**Hordeum vulgare A0A287U6A1 (Uncharacterized protein)**

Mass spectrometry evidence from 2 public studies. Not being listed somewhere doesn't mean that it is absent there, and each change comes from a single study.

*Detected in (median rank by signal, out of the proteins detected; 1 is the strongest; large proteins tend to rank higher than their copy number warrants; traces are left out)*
• root | #95 of 1900 (1 study)
• shoot | #91 of 1800 (1 study)
• root tip | #310 of 3900 (1 study)

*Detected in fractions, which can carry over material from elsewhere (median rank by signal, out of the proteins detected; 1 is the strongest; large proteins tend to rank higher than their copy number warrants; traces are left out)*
• root tip, chromosome-depleted fraction | #220 of 4200 (1 study)
• root tip, chromosomes | #340 of 3400 (1 study)